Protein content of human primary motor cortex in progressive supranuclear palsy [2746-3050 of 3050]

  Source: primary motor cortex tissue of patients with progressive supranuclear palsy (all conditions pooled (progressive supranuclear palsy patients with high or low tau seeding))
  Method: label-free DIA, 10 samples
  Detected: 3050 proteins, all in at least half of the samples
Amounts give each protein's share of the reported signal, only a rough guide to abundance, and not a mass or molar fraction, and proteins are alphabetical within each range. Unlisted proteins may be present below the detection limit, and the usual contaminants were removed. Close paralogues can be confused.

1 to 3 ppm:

| Gene | Protein |
| --- | --- |
| ABCA2 | ATP-binding cassette sub-family A member 2 |
| ABCE1 | ATP-binding cassette sub-family E member 1 |
| ABCF1 | ATP-binding cassette sub-family F member 1 |
| ABHD12 | Lysophosphatidylserine lipase ABHD12 |
| ACIN1 | Apoptotic chromatin condensation inducer in the nucleus |
| ACSF2 | Medium-chain acyl-CoA ligase ACSF2, mitochondrial |
| ACSL4 | Long-chain-fatty-acid--CoA ligase 4 |
| ACTA1 | Actin, alpha skeletal muscle |
| ADK | Adenosine kinase |
| AGFG2 | Arf-GAP domain and FG repeat-containing protein 2 |
| AIMP2 | Aminoacyl tRNA synthase complex-interacting multifunctional protein 2 |
| AKR1C2 | Aldo-keto reductase family 1 member C2 |
| ALDH18A1 | Delta-1-pyrroline-5-carboxylate synthase |
| ANKMY2 | Ankyrin repeat and MYND domain-containing protein 2 |
| ARFGEF1 | Brefeldin A-inhibited guanine nucleotide-exchange protein 1 |
| ARHGAP26 | Rho GTPase-activating protein 26 |
| ARL6 | ADP-ribosylation factor-like protein 6 |
| ARL8B | ADP-ribosylation factor-like protein 8B |
| ARMCX3 | Armadillo repeat-containing X-linked protein 3 |
| ASTN1 | Astrotactin-1 |
| BABAM2 | BRISC and BRCA1-A complex member 2 |
| BPGM | Bisphosphoglycerate mutase |
| BTBD17 | BTB/POZ domain-containing protein 17 |
| C1orf52 | UPF0690 protein C1orf52 |
| C4BPA | C4b-binding protein alpha chain |
| CAB39 | Calcium-binding protein 39 |
| CACNA1A | Voltage-dependent P/Q-type calcium channel subunit alpha-1A |
| CAVIN2 | Caveolae-associated protein 2 |
| CBSL | Group of sp |
| CCDC22 | Coiled-coil domain-containing protein 22 |
| CCDC91 | Coiled-coil domain-containing protein 91 |
| CCN3 | CCN family member 3 |
| CD109 | CD109 antigen |
| CD200 | OX-2 membrane glycoprotein |
| CD38 | ADP-ribosyl cyclase/cyclic ADP-ribose hydrolase 1 |
| CD99 | CD99 antigen |
| CDH11 | Cadherin-11 |
| CDH18 | Cadherin-18 |
| CDK18 | Cyclin-dependent kinase 18 |
| CDS2 | Phosphatidate cytidylyltransferase 2 |
| CIT | Citron Rho-interacting kinase |
| CNNM2 | Metal transporter CNNM2 |
| COMMD9 | COMM domain-containing protein 9 |
| CPNE8 | Copine-8 |
| CPPED1 | Serine/threonine-protein phosphatase CPPED1 |
| CSNK2A2 | Casein kinase II subunit alpha' |
| CSRP2 | Cysteine and glycine-rich protein 2 |
| CUL4B | Cullin-4B |
| DHRS7B | Dehydrogenase/reductase SDR family member 7B |
| DHX30 | ATP-dependent RNA helicase DHX30 |
| DLGAP2 | Disks large-associated protein 2 |
| DNAJC13 | DnaJ homolog subfamily C member 13 |
| DOHH | Deoxyhypusine hydroxylase |
| EFR3A | Protein EFR3 homolog A |
| EFR3B | Protein EFR3 homolog B |
| EIF2B3 | Translation initiation factor eIF2B subunit gamma |
| EIF2B4 | Translation initiation factor eIF2B subunit delta |
| EIF4A1 | Eukaryotic initiation factor 4A-I |
| ELFN2 | Protein phosphatase 1 regulatory subunit 29 |
| EPHB6 | Ephrin type-B receptor 6 |
| EPN3 | Epsin-3 |
| ERMP1 | Endoplasmic reticulum metallopeptidase 1 |
| EXOC1 | Exocyst complex component 1 |
| F2 | Prothrombin |
| FAAH | Fatty-acid amide hydrolase 1 |
| FAIM2 | Protein lifeguard 2 |
| FBL | rRNA 2'-O-methyltransferase fibrillarin |
| FBXL16 | F-box/LRR-repeat protein 16 |
| FGFR3 | Fibroblast growth factor receptor 3 |
| FNTA | Protein farnesyltransferase/geranylgeranyltransferase type-1 subunit alpha |
| GAB2 | GRB2-associated-binding protein 2 |
| GABRA4 | Gamma-aminobutyric acid receptor subunit alpha-4 |
| GABRB1 | Gamma-aminobutyric acid receptor subunit beta-1 |
| GCN1 | Stalled ribosome sensor GCN1 |
| GFM2 | Ribosome-releasing factor 2, mitochondrial |
| GLG1 | Golgi apparatus protein 1 |
| GLYR1 | Cytokine-like nuclear factor N-PAC |
| GPSM1 | G-protein-signaling modulator 1 |
| GPT2 | Alanine aminotransferase 2 |
| GRIN2A | Glutamate receptor ionotropic, NMDA 2A |
| GRIN2B | Glutamate receptor ionotropic, NMDA 2B |
| GSDME | Gasdermin-E |
| H1-10 | Histone H1.10 |
| HBG1 | Hemoglobin subunit gamma-1 |
| HEXIM1 | Protein HEXIM1 |
| HIP1R | Huntingtin-interacting protein 1-related protein |
| HMGCS1 | Hydroxymethylglutaryl-CoA synthase, cytoplasmic |
| HNRNPUL1 | Heterogeneous nuclear ribonucleoprotein U-like protein 1 |
| HPCAL4 | Hippocalcin-like protein 4 |
| IAH1 | Isoamyl acetate-hydrolyzing esterase 1 homolog |
| ICAM1 | Intercellular adhesion molecule 1 |
| IGHG4 | Immunoglobulin heavy constant gamma 4 |
| INPP5A | Inositol polyphosphate-5-phosphatase A |
| ISLR | Immunoglobulin superfamily containing leucine-rich repeat protein |
| KIDINS220 | Kinase D-interacting substrate of 220 kDa |
| KNDC1 | Kinase non-catalytic C-lobe domain-containing protein 1 |
| LCP1 | Plastin-2 |
| LGI4 | Leucine-rich repeat LGI family member 4 |
| LIMK1 | LIM domain kinase 1 |
| LIN7C | Protein lin-7 homolog C |
| LMAN1 | Protein ERGIC-53 |
| LRRFIP1 | Leucine-rich repeat flightless-interacting protein 1 |
| LRRFIP2 | Leucine-rich repeat flightless-interacting protein 2 |
| LRSAM1 | E3 ubiquitin-protein ligase LRSAM1 |
| LZTFL1 | Leucine zipper transcription factor-like protein 1 |
| LZTS1 | Leucine zipper putative tumor suppressor 1 |
| MAGED1 | Melanoma-associated antigen D1 |
| MAP9 | Microtubule-associated protein 9 |
| MGLL | Monoglyceride lipase |
| MGST3 | Glutathione S-transferase 3, mitochondrial |
| MIX23 | Protein MIX23 |
| MLYCD | Malonyl-CoA decarboxylase, mitochondrial |
| MMS19 | MMS19 nucleotide excision repair protein homolog |
| MPP7 | MAGUK p55 subfamily member 7 |
| MRTFA | Myocardin-related transcription factor A |
| MT1E | Metallothionein-1E |
| MTOR | Serine/threonine-protein kinase mTOR |
| MVD | Diphosphomevalonate decarboxylase |
| MYO1B | Unconventional myosin-Ib |
| MYO1E | Unconventional myosin-Ie |
| NAP1L5 | Nucleosome assembly protein 1-like 5 |
| NASP | Nuclear autoantigenic sperm protein |
| NAV1 | Neuron navigator 1 |
| NDUFB7 | NADH dehydrogenase [ubiquinone] 1 beta subcomplex subunit 7 |
| NELL2 | Protein kinase C-binding protein NELL2 |
| NHP2 | H/ACA ribonucleoprotein complex subunit 2 |
| NOTCH1 | Neurogenic locus notch homolog protein 1 |
| NRAS | GTPase NRas |
| NT5DC1 | 5'-nucleotidase domain-containing protein 1 |
| NUP155 | Nuclear pore complex protein Nup155 |
| OGFR | Opioid growth factor receptor |
| PACS2 | Phosphofurin acidic cluster sorting protein 2 |
| PCDH10 | Protocadherin-10 |
| PCK2 | Phosphoenolpyruvate carboxykinase [GTP], mitochondrial |
| PDE4D | 3',5'-cyclic-AMP phosphodiesterase 4D |
| PDHA2 | Pyruvate dehydrogenase E1 component subunit alpha, testis-specific form, mitochondrial |
| PEX19 | Peroxisomal biogenesis factor 19 |
| PGAM5 | Serine/threonine-protein phosphatase PGAM5, mitochondrial |
| PIGS | GPI-anchor transamidase component PIGS |
| PIP4K2C | Phosphatidylinositol 5-phosphate 4-kinase type-2 gamma |
| PITPNM2 | Membrane-associated phosphatidylinositol transfer protein 2 |
| PITPNM3 | Membrane-associated phosphatidylinositol transfer protein 3 |
| PLD1 | Phospholipase D1 |
| PLD2 | Phospholipase D2 |
| PMM1 | Phosphomannomutase 1 |
| PNPT1 | Polyribonucleotide nucleotidyltransferase 1, mitochondrial |
| PPA2 | Inorganic pyrophosphatase 2, mitochondrial |
| PPAT | Amidophosphoribosyltransferase |
| PPID | Peptidyl-prolyl cis-trans isomerase D |
| PPIG | Peptidyl-prolyl cis-trans isomerase G |
| PPM1G | Protein phosphatase 1G |
| PPOX | Protoporphyrinogen oxidase |
| PPP2R5C | Serine/threonine-protein phosphatase 2A 56 kDa regulatory subunit gamma isoform |
| PRMT1 | Protein arginine N-methyltransferase 1 |
| PRR18 | Proline-rich protein 18 |
| PSMA3 | Proteasome subunit alpha type-3 |
| PTP4A2 | Protein tyrosine phosphatase type IVA 2 |
| PYCR3 | Pyrroline-5-carboxylate reductase 3 |
| QPRT | Nicotinate-nucleotide pyrophosphorylase [carboxylating] |
| RAB1A | Ras-related protein Rab-1A |
| RAB39B | Ras-related protein Rab-39B |
| RABGAP1 | Rab GTPase-activating protein 1 |
| RALB | Ras-related protein Ral-B |
| RAP2C | Ras-related protein Rap-2c |
| RASAL2 | Ras GTPase-activating protein nGAP |
| RBFOX2 | RNA binding protein fox-1 homolog 2 |
| RHOT2 | Mitochondrial Rho GTPase 2 |
| RMC1 | Regulator of MON1-CCZ1 complex |
| RNASET2 | Ribonuclease T2 |
| RPTOR | Regulatory-associated protein of mTOR |
| RTN4IP1 | NAD(P)H oxidoreductase RTN4IP1, mitochondrial |
| RUNDC3A | RUN domain-containing protein 3A |
| SCRN3 | Secernin-3 |
| SEPTIN10 | Septin-10 |
| SF3A1 | Splicing factor 3A subunit 1 |
| SF3A3 | Splicing factor 3A subunit 3 |
| SGSM1 | Small G protein signaling modulator 1 |
| SH2B1 | SH2B adapter protein 1 |
| SHROOM2 | Protein Shroom2 |
| SLC17A6 | Vesicular glutamate transporter 2 |
| SLC25A18 | Mitochondrial glutamate carrier 2 |
| SLC6A11 | Sodium- and chloride-dependent GABA transporter 3 |
| SMARCC2 | SWI/SNF complex subunit SMARCC2 |
| SNRNP200 | U5 small nuclear ribonucleoprotein 200 kDa helicase |
| SNX30 | Sorting nexin-30 |
| SNX6 | Sorting nexin-6 |
| SPG7 | Mitochondrial inner membrane m-AAA protease component paraplegin |
| SRC | Proto-oncogene tyrosine-protein kinase Src |
| SRGAP2 | SLIT-ROBO Rho GTPase-activating protein 2 |
| SSR4 | Translocon-associated protein subunit delta |
| STAC2 | SH3 and cysteine-rich domain-containing protein 2 |
| STK38L | Serine/threonine-protein kinase 38-like |
| TAGLN | Transgelin |
| TANK | TRAF family member-associated NF-kappa-B activator |
| TARS3 | Threonine--tRNA ligase 2, cytoplasmic |
| TBCE | Tubulin-specific chaperone E |
| TCERG1 | Transcription elongation regulator 1 |
| TENM4 | Teneurin-4 |
| TLE5 | TLE family member 5 |
| TNRC6C | Trinucleotide repeat-containing gene 6C protein |
| TOMM22 | Mitochondrial import receptor subunit TOM22 homolog |
| TRAFD1 | TRAF-type zinc finger domain-containing protein 1 |
| TRAPPC8 | Trafficking protein particle complex subunit 8 |
| TRIM36 | E3 ubiquitin-protein ligase TRIM36 |
| TRIM46 | Tripartite motif-containing protein 46 |
| UBL7 | Ubiquitin-like protein 7 |
| UNC13A | Protein unc-13 homolog A |
| USP8 | Ubiquitin carboxyl-terminal hydrolase 8 |
| USP9X | Ubiquitin carboxyl-terminal hydrolase 9X |
| VAMP3 | Vesicle-associated membrane protein 3 |
| VPS33B | Vacuolar protein sorting-associated protein 33B |
| VPS50 | Syndetin |
| WASHC5 | WASH complex subunit 5 |
| YES1 | Tyrosine-protein kinase Yes |

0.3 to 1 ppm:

| Gene | Description |
| --- | --- |
| ADGRB2 | Adhesion G protein-coupled receptor B2 |
| AKR7A3 | Aldo-keto reductase family 7 member A3 |
| BAG5 | BAG family molecular chaperone regulator 5 |
| BCAP29 | B-cell receptor-associated protein 29 |
| BCLAF1 | Bcl-2-associated transcription factor 1 |
| C2CD4C | C2 calcium-dependent domain-containing protein 4C |
| CAND2 | Cullin-associated NEDD8-dissociated protein 2 |
| CC2D1A | Coiled-coil and C2 domain-containing protein 1A |
| CCDC92 | Coiled-coil domain-containing protein 92 |
| CCDC93 | Coiled-coil domain-containing protein 93 |
| CPEB3 | Cytoplasmic polyadenylation element-binding protein 3 |
| CPNE7 | Copine-7 |
| DHRS1 | Dehydrogenase/reductase SDR family member 1 |
| DIAPH1 | Protein diaphanous homolog 1 |
| DTNBP1 | Dysbindin |
| ECSIT | Evolutionarily conserved signaling intermediate in Toll pathway, mitochondrial |
| FAHD2B | Oxaloacetate tautomerase FAHD2B, mitochondrial |
| FAM91A1 | Protein FAM91A1 |
| FLII | Protein flightless-1 homolog |
| GABARAP | Gamma-aminobutyric acid receptor-associated protein |
| GABRA3 | Gamma-aminobutyric acid receptor subunit alpha-3 |
| GMPS | GMP synthase [glutamine-hydrolyzing] |
| GSPT2 | Eukaryotic peptide chain release factor GTP-binding subunit ERF3B |
| GSTM5 | Glutathione S-transferase Mu 5 |
| HDGFL2 | Hepatoma-derived growth factor-related protein 2 |
| HERC4 | Probable E3 ubiquitin-protein ligase HERC4 |
| IGLL1 | Immunoglobulin lambda-like polypeptide 1 |
| ITGA1 | Integrin alpha-1 |
| ITIH4 | Inter-alpha-trypsin inhibitor heavy chain H4 |
| KBTBD3 | Kelch repeat and BTB domain-containing protein 3 |
| KCMF1 | E3 ubiquitin-protein ligase KCMF1 |
| LGALS9 | Galectin-9 |
| LRRCC1 | Leucine-rich repeat and coiled-coil domain-containing protein 1 |
| METAP2 | Methionine aminopeptidase 2 |
| MIA3 | Transport and Golgi organization protein 1 homolog |
| MSI2 | RNA-binding protein Musashi homolog 2 |
| OGA | Protein O-GlcNAcase |
| OSBPL3 | Oxysterol-binding protein-related protein 3 |
| PALS1 | Protein PALS1 |
| PHACTR2 | Phosphatase and actin regulator 2 |
| PI4KB | Phosphatidylinositol 4-kinase beta |
| PIK3CA | Phosphatidylinositol 4,5-bisphosphate 3-kinase catalytic subunit alpha isoform |
| PIP4P1 | Type 1 phosphatidylinositol 4,5-bisphosphate 4-phosphatase |
| PLEKHA5 | Pleckstrin homology domain-containing family A member 5 |
| PLG | Plasminogen |
| PSMB9 | Proteasome subunit beta type-9 |
| PTMA | Prothymosin alpha |
| PYGL | Glycogen phosphorylase, liver form |
| RAB8A | Ras-related protein Rab-8A |
| RGS12 | Regulator of G-protein signaling 12 |
| RPAP1 | RNA polymerase II-associated protein 1 |
| SCN1A | Sodium channel protein type 1 subunit alpha |
| SCO2 | Protein SCO2 homolog, mitochondrial |
| SFXN4 | Sideroflexin-4 |
| SNRNP40 | U5 small nuclear ribonucleoprotein 40 kDa protein |
| SPOCK3 | Testican-3 |
| STXBP2 | Syntaxin-binding protein 2 |
| THNSL1 | Threonine synthase-like 1 |
| TMEM132A | Transmembrane protein 132A |
| TMSB4X | Thymosin beta-4 |
| TRAPPC9 | Trafficking protein particle complex subunit 9 |
| TRNT1 | CCA tRNA nucleotidyltransferase 1, mitochondrial |
| TSG101 | Tumor susceptibility gene 101 protein |
| TUBGCP2 | Gamma-tubulin complex component 2 |
| UBE3C | Ubiquitin-protein ligase E3C |
| UBR1 | E3 ubiquitin-protein ligase UBR1 |
| UMPS | Uridine 5'-monophosphate synthase |
| USP9Y | Ubiquitin carboxyl-terminal hydrolase 9Y |
| UTRN | Utrophin |

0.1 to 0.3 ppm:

| Gene name | Name |
| --- | --- |
| ADCY9 | Adenylate cyclase type 9 |
| ARHGEF6 | Rho guanine nucleotide exchange factor 6 |
| CELF3 | CUGBP Elav-like family member 3 |
| ERC2 | ERC protein 2 |
| FYN | Tyrosine-protein kinase Fyn |
| GCLM | Glutamate--cysteine ligase regulatory subunit |
| HSPA12B | Heat shock 70 kDa protein 12B |
| ICA1 | Islet cell autoantigen 1 |
| MT1G | Metallothionein-1G |
| MTMR12 | Myotubularin-related protein 12 |
| PRPF40A | Pre-mRNA-processing factor 40 homolog A |
| RAD21 | Double-strand-break repair protein rad21 homolog |
| SCN8A | Sodium channel protein type 8 subunit alpha |
| TBC1D7 | TBC1 domain family member 7 |
| THYN1 | Thymocyte nuclear protein 1 |
| TRA2B | Transformer-2 protein homolog beta |

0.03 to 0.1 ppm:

| Symbol | Description |
| --- | --- |
| HECTD4 | Probable E3 ubiquitin-protein ligase HECTD4 |
| MRPL38 | Large ribosomal subunit protein mL38 |
| MT1M | Metallothionein-1M |
| PTBP1 | Polypyrimidine tract-binding protein 1 |
| STK25 | Serine/threonine-protein kinase 25 |
| ZDHHC8 | Palmitoyltransferase ZDHHC8 |